Title: Prolyl endopeptidase-like (Prepl), Mus musculus

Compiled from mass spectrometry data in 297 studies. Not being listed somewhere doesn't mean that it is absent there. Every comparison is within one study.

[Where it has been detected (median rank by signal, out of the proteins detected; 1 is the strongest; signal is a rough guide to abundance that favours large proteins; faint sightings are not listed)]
- MIN6 cells: rank 700 of 8300 (1 study)
- peripheral nerve: rank 440 of 2900 (1 study)
- ventral tegmental area: rank 480 of 3200 (1 study)
- hypothalamus: rank 530 of 3900 (9 studies, middle half 450 to 670)
- cortical astrocytes: rank 850 of 6500 (1 study)
- thalamus: rank 850 of 5200 (2 studies, 660 to 1000)
- corpus callosum: rank 870 of 5100 (2 studies, 260 to 1500)
- midbrain: rank 880 of 5100 (1 study)
- suprachiasmatic nucleus: rank 490 of 1500 (1 study)
- frontal cortex: rank 960 of 5400 (2 studies, 470 to 1500)
- dorsal root ganglion: rank 1200 of 7900 (3 studies, 640 to 1200)
- embryo head: rank 1200 of 7400 (1 study)
- brainstem: rank 1000 of 5000 (2 studies)
- prefrontal cortex: rank 1100 of 5600 (4 studies, 670 to 1400)
- medial forebrain bundle: rank 590 of 1500 (1 study)
- brain: rank 1100 of 5000 (42 studies, middle half 890 to 1700)
- cerebral cortex: rank 1100 of 4500 (15 studies, middle half 970 to 1500)
- spinal cord: rank 1000 of 3400 (4 studies, 630 to 1400)
- muscle stem cells: rank 1400 of 6900 (1 study)
- diaphragm: rank 1400 of 6100 (1 study)
- striatum: rank 1400 of 5400 (8 studies, middle half 1100 to 1800)
- NSC-34 cells: rank 1600 of 6300 (1 study)
- hippocampus: rank 1300 of 4300 (37 studies, middle half 1100 to 1700)
- cortico-hippocampal neurons: rank 1200 of 3800 (1 study)
- neural retina: rank 1600 of 6200 (2 studies, 1200 to 1900)
- cortical neurons (Mus musculus with West Nile virus): rank 1400 of 4800 (1 study)
- skeletal muscle: rank 1800 of 6500 (3 studies, 1600 to 3000)
- cultured hippocampal neurons: rank 1500 of 4400 (1 study)
- cerebellum: rank 1600 of 5500 (9 studies, middle half 1600 to 2200)
- medial prefrontal cortex: rank 1100 of 2400 (1 study)
- primary neurons: rank 2200 of 9200 (1 study)
- ventral mesencephalon: rank 890 of 1500 (1 study)
- retina: rank 1600 of 4500 (11 studies, middle half 1100 to 2200)
- cortex: rank 1700 of 5400 (2 studies, 1000 to 2400)
- retinal progenitor cells: rank 1600 of 4700 (1 study)
- sciatic nerve: rank 1700 of 5500 (6 studies, 600 to 3200)
- neuroblastoma tumor: rank 2200 of 8200 (2 studies, 1700 to 2800)
- cortical neurons: rank 1900 of 5800 (6 studies, 1300 to 3600)
- blood plasma: rank 1200 of 2400 (1 study)
- olfactory bulb: rank 1500 of 3600 (3 studies, 1300 to 2100)
- cortical cultures: rank 1700 of 4200 (1 study)
- pancreatic cancer cells: rank 2200 of 7100 (1 study)
- CLU177 cells: rank 1700 of 4100 (1 study)
- nucleus accumbens: rank 1000 of 1500 (3 studies, 950 to 1200)
- hippocampal neurons: rank 2300 of 7300 (2 studies, 2200 to 2400)
- spinal cord stem cell cultures: rank 1900 of 4900 (1 study)
- forebrain excitatory neurons: rank 1900 of 4700 (1 study)
- iKras PDAC cells: rank 2000 of 5100 (1 study)
- left atrium: rank 2100 of 5300 (2 studies, 1900 to 2200)
- forebrain: rank 2000 of 4700 (2 studies, 1000 to 2900)
- right ventricle: rank 2000 of 4900 (2 studies, 1900 to 2100)
- right atrium: rank 2200 of 5500 (2 studies, 1900 to 2400)
- motor cortex: rank 1400 of 2100 (1 study)
- pancreatic islets: rank 2600 of 7200 (4 studies, 1700 to 3700)
- neocortex: rank 2200 of 5100 (1 study)
- hippocampal CA pyramidal cell layer: rank 1900 of 3800 (1 study)
- round spermatids: rank 2400 of 6100 (2 studies, 2300 to 2600)
- left ventricle: rank 2200 of 4900 (3 studies, 1800 to 3300)
- IMG microglial cells: rank 2800 of 7700 (2 studies, 1700 to 3800)
- N9 microglia: rank 2500 of 6300 (1 study)
- fibroblasts: rank 2500 of 6400 (2 studies, 2200 to 2800)
- cortical cultures (Mus musculus with Human alphaherpesvirus 1): rank 2000 of 4100 (1 study)
- lens: rank 1800 of 3200 (1 study)
- embryonic cerebral cortex: rank 2500 of 6200 (2 studies, 1900 to 3100)
- heart left ventricle: rank 2300 of 5000 (3 studies, 1500 to 2700)
- B16-F10 cells: rank 2900 of 7400 (1 study)
- B cells: rank 3000 of 7500 (1 study)
- dentate gyrus: rank 2400 of 4700 (1 study)
- spinal cord neural stem cells: rank 2600 of 5400 (1 study)
- tenocytes: rank 2800 of 6200 (1 study)
- KP-1 cells: rank 2200 of 3600 (1 study)
- dentate gyrus granule cell layer: rank 2200 of 3700 (1 study)
- mIMCD3 cells: rank 2700 of 5400 (1 study)
- spermatocytes: rank 3200 of 7000 (1 study)
- KPK cells: rank 2300 of 3700 (1 study)
- Neuro-2a cells: rank 3300 of 7200 (2 studies)
- ML-1 cells: rank 3200 of 7000 (1 study)
- podocytes: rank 3400 of 7400 (1 study)
- liver: rank 3100 of 6400 (9 studies, middle half 3000 to 3300)
- NIH-3T3 cells: rank 3300 of 6800 (3 studies, 2200 to 3600)
- inhibitory forebrain neurons: rank 2500 of 3800 (1 study)
- testis: rank 3300 of 6600 (6 studies, 2200 to 5800)
- embryonic fibroblasts: rank 3300 of 6800 (14 studies, middle half 3000 to 3700)
- primary myoblasts: rank 2600 of 4100 (1 study)
- lung fibroblasts: rank 3500 of 7100 (1 study)
- anterior presomitic mesoderm: rank 3600 of 7500 (1 study)
- embryonic stem cells: rank 3200 of 5800 (8 studies, middle half 2900 to 3500)
- somites: rank 3600 of 7500 (1 study)
- heart: rank 3000 of 4900 (12 studies, middle half 2000 to 3500)
- brain endothelial cells: rank 3700 of 7200 (1 study)
- calvarial osteoblasts: rank 3000 of 4800 (1 study)
- B16 cells: rank 3200 of 5600 (1 study)
- posterior presomitic mesoderm: rank 3800 of 7400 (1 study)
- pericytes: rank 3200 of 5000 (1 study)
- hepatocytes: rank 3800 of 7100 (2 studies, 3400 to 4300)
- blood progenitor cells: rank 4100 of 8300 (1 study)
- activated CD4+ T cells: rank 3200 of 4800 (1 study)
- pancreatic epithelial cells: rank 3400 of 5400 (1 study)
- gastric epithelial cells: rank 3000 of 4400 (1 study)
- ovary: rank 4100 of 7900 (1 study)
- thoracic aorta: rank 4100 of 7900 (1 study)
- Th2 cells: rank 4000 of 7200 (1 study)
- cardiac outflow tract: rank 3800 of 6200 (1 study)
- colon epithelial cells: rank 4100 of 7300 (2 studies, 3900 to 4300)
- LLC cells: rank 3600 of 5500 (1 study)
- adipose tissue: rank 4000 of 6500 (1 study)
- CD8+ T cells: rank 4300 of 7200 (2 studies, 4200 to 4300)
- kidney: rank 4600 of 8100 (4 studies, 3100 to 5600)
- E0771 cells: rank 4100 of 6000 (1 study)
- BV-2 cells: rank 4500 of 7100 (2 studies, 3400 to 5600)
- spermatogonia: rank 4700 of 7300 (1 study)
- colon: rank 5700 of 9400 (2 studies, 5500 to 5800)
- visceral adipose tissue: rank 5500 of 8700 (1 study)
- subcutaneous adipose tissue: rank 5600 of 8700 (1 study)

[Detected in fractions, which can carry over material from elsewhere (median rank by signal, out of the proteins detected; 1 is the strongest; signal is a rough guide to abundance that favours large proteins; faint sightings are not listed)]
- cerebral cortex, cytosol: rank 1200 of 8200 (1 study)
- inferior colliculus, synaptosome-enriched P2 fraction: rank 920 of 4700 (1 study)
- hippocampus, cytosol: rank 1300 of 7800 (1 study)
- cerebral cortex, synaptoneurosomes: rank 1400 of 8600 (1 study)
- spinal cord, insoluble fraction: rank 1000 of 3800 (1 study)
- brain, membranes: rank 1200 of 4300 (2 studies, 1000 to 1300)
- hippocampus, synaptosomes: rank 1300 of 4800 (1 study)
- heart left ventricle, soluble fraction: rank 1700 of 5500 (1 study)
- striatum, synaptosomes: rank 2300 of 7800 (1 study)

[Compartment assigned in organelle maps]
- mitochondrion (UniProt gives cytoplasm and cytosol): E14TG2a cells
- actin-binding proteins: cortical neurons

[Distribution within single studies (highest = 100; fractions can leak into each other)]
- brain 100, kidney 12, liver 11
- brain 100, kidney 34, liver 33
- brain 100, heart 32, small intestine 22, bone marrow 21, down to gonadal adipose tissue 12
- dorsal root ganglion 100, dorsal spinal cord 78, sciatic nerve 63, paw skin 10
- fractions of neural stem cells: cytosol 100, whole 51, nucleus 15
- striatum 100, tectum 99, septum 83, hippocampus 63, down to cerebellum 44

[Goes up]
- primary B cells from mouse lymph nodes; activated vs naive: quantified only in Activated control (n=3)
- CD19+ B cells sorted from lymph nodes of adult C57BL/6 mice; LPS and IL-4 (24 h) vs naive: 3.2× (n=3)
- splenic CD23+ B cells from mice, purified and stimulated in vitro; TLR9 ligand added vs none, in wild-type B cells stimulated with anti-IgM and anti-CD40: 1.3× (n=4)
- splenic CD23+ B cells from mice, purified and stimulated in vitro; TLR9 ligand added vs none, in Rock1 knockout B cells stimulated with anti-IgM and anti-CD40: 1.3× (n=4)
- CD8+ T cells from wild-type mice; CD3/CD28 stimulation for 48 h vs not stimulated, Foxk1 knockout: 1.7× (n=4)
- mouse embryonic stem cells (E14TG2a) differentiated towards epiblast-like cells; 48 h of epiblast-like cell induction vs untreated: 1.6× (n=4)
- mouse embryonic stem cells (E14TG2a) differentiated towards epiblast-like cells; 72 h of epiblast-like cell induction vs untreated: 3.2× (n=4)
- NP-40 soluble fraction of left ventricles of 14-17 week old mice; Rbm20 R636Q knock-in vs wild type: 1.3× (n=6)
- NP-40 soluble fraction of left ventricles of 14-17 week old mice; Rbm20 knockout vs wild type: 1.5× (n=4)
- kidney of male mice; ischemia-reperfusion injury vs sham, both on methionine-deprived diet: 1.6× (n=3)
- whole lenses of postnatal day 1 C57BL/6J mice; K6W-Ub transgenic vs wild type, at postnatal day 1: 1.3× (n=3)
- liver of mice; liver-specific Lonp1 knockout vs wild type: 1.7× (n=3)
- RAW264.7-Dox-Cas9 mouse macrophage cells with Cas9 induced by doxycycline; Psmb7 knockout vs ROSA control knockout, untreated: 1.9× (n=3)
- RAW264.7-Dox-Cas9 mouse macrophage cells with Cas9 induced by doxycycline; Psmb7 knockout vs ROSA control knockout, both stimulated with LPS: 1.9× (n=3)

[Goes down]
- membrane fraction of bone marrow cells from INR leukemic mice co-cultured with bone marrow endothelial cells; Compound 27 Elovl1 inhibitor (7 days) vs vehicle: 1.6× (n=3)
- C2C12 mouse myoblast cell lysates; Igf2 GGCT motif deletion vs wild type: 1.7×
- sciatic nerve of 4-week-old female mice; spared nerve injury vs sham surgery, 14 days after: 1.5× (n=5)
- sciatic nerve of 4-week-old male mice; spared nerve injury vs sham surgery, 14 days after: 1.9× (n=6)
- sciatic nerve tissue of adult mice; low-pain neuromas vs uninjured intact nerves: 1.3× (n=6)
- sorted male germ cells from mouse testis; zygotene vs leptotene spermatocytes: 1.6× (n=3)

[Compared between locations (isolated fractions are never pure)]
- extracellular vesicles from mouse 4T1 breast cancer cells; MoVes vs small EVs: 4.6× higher (n=3)
- extracellular vesicles from mouse 4T1 breast cancer cells; MoVes vs large EVs: 2.6× higher (n=3)
- Mus musculus; brain capillary fraction vs whole brain lysate: 3.3× lower (n=4)
- Mus musculus; isolated brain endothelial cells vs full brain tissue: 17× lower (n=4)
- Mus musculus; kidney vs brain: 8.4× lower (n=2)
- Mus musculus; kidney vs brain: 3× lower (n=2)
- Mus musculus; liver vs brain: 8.8× lower (n=2)
- Mus musculus; liver vs brain: 3.1× lower (n=2)
- mouse neural stem cells; nucleus vs whole cell input: 3.4× lower (n=4)
- mouse neural stem cells; nucleus vs cytosol: 6.9× lower (n=4)